Title: FLAG-Usp25 interactors in human A549 cells infected with influenza A H1N1pdm

Human A549 lung epithelial cells stably expressing FLAG-tagged Usp25 or a FLAG tag alone were infected with pandemic H1N1 influenza A virus, and anti-FLAG immunoprecipitates were compared by label-free mass spectrometry. Usp25 is a deubiquitylase that an earlier screen found activated during influenza infection, and the study shows it is required to limit virus production. The authors propose that it protects the ER Erlin1/2 complex from degradation, thereby restraining cholesterol synthesis via SREBP2.

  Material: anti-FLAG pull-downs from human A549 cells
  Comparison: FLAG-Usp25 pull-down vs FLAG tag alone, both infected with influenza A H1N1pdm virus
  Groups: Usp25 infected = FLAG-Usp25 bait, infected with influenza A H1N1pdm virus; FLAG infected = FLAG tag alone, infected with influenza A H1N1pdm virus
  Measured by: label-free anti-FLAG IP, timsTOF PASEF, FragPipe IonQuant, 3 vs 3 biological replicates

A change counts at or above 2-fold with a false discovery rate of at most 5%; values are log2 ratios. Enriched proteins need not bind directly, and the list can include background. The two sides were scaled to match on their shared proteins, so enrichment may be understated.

Of 412 proteins compared, 29 were enriched.

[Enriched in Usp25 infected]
{"Gene": "P4HB", "Accession": "P07237", "Log2 ratio": "+2.3", "Same direction in": "3/3"}
{"Gene": "ELMO2", "Accession": "Q96JJ3", "Log2 ratio": "+1.9", "Same direction in": "3/3"}
{"Gene": "HSD17B4", "Accession": "P51659", "Log2 ratio": "+1.7", "Same direction in": "3/3"}
{"Gene": "IARS1", "Accession": "P41252", "Log2 ratio": "+1.5", "Same direction in": "3/3"}
{"Gene": "ODR4", "Accession": "Q5SWX8", "Log2 ratio": "+1.4", "Same direction in": "3/3"}
{"Gene": "NAMPT", "Accession": "P43490", "Log2 ratio": "+1.4", "Same direction in": "3/3"}
{"Gene": "AIMP1", "Accession": "Q12904", "Log2 ratio": "+1.4", "Same direction in": "3/3"}
{"Gene": "EIF4A3", "Accession": "P38919", "Log2 ratio": "+1.3", "Same direction in": "3/3"}
{"Gene": "DARS1", "Accession": "P14868", "Log2 ratio": "+1.3", "Same direction in": "3/3"}
{"Gene": "CKAP4", "Accession": "Q07065", "Log2 ratio": "+1.3", "Same direction in": "3/3"}
{"Gene": "EPRS1", "Accession": "P07814", "Log2 ratio": "+1.3", "Same direction in": "3/3"}
{"Gene": "HSPA5", "Accession": "P11021", "Log2 ratio": "+1.2", "Same direction in": "3/3"}
{"Gene": "KARS1", "Accession": "Q15046", "Log2 ratio": "+1.2", "Same direction in": "3/3"}
{"Gene": "DHX9", "Accession": "Q08211", "Log2 ratio": "+1.2", "Same direction in": "3/3"}
{"Gene": "FUBP1", "Accession": "Q96AE4", "Log2 ratio": "+1.2", "Same direction in": "3/3"}
{"Gene": "QARS1", "Accession": "P47897", "Log2 ratio": "+1.2", "Same direction in": "3/3"}
{"Gene": "TMEM263", "Accession": "Q8WUH6", "Log2 ratio": "+1.2", "Same direction in": "3/3"}
{"Gene": "RARS1", "Accession": "P54136", "Log2 ratio": "+1.1", "Same direction in": "3/3"}
{"Gene": "HSP90B1", "Accession": "P14625", "Log2 ratio": "+1.1", "Same direction in": "3/3"}
{"Gene": "COPRS", "Accession": "Q9NQ92", "Log2 ratio": "+1.1", "Same direction in": "3/3"}
{"Gene": "HNRNPL", "Accession": "P14866", "Log2 ratio": "+1.1", "Same direction in": "3/3"}
{"Gene": "QPCTL", "Accession": "Q9NXS2", "Log2 ratio": "+1.1", "Same direction in": "3/3"}
{"Gene": "ITGB1", "Accession": "P05556", "Log2 ratio": "+1.1", "Same direction in": "3/3"}
{"Gene": "SF3B3", "Accession": "Q15393", "Log2 ratio": "+1.0", "Same direction in": "3/3"}
{"Gene": "HNRNPH2", "Accession": "P55795", "Log2 ratio": "+1.0", "Same direction in": "3/3"}

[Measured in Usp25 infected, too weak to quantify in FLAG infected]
{"Gene": "ZNF638", "Accession": "Q14966", "Replicates detected": "3/3"}
{"Gene": "USP25", "Accession": "Q9UHP3", "Replicates detected": "3/3"}
{"Gene": "PON2", "Accession": "Q15165", "Replicates detected": "3/3"}
{"Gene": "CAST", "Accession": "P20810", "Replicates detected": "3/3"}

Several components of the cytoplasmic multi-aminoacyl-tRNA synthetase complex (EPRS1, IARS1, KARS1, QARS1, RARS1, DARS1 and the scaffold AIMP1) co-enrich with Usp25, as do ER-resident proteins such as HSPA5, HSP90B1, P4HB and CKAP4. A few of these, such as P4HB and DARS1, are also enriched in pull-downs from uninfected cells, so they reflect binding to Usp25 generally, whereas most of the others were enriched specifically in infected cells. Overexpression of the tagged bait may draw in abundant proteins that do not bind endogenous Usp25.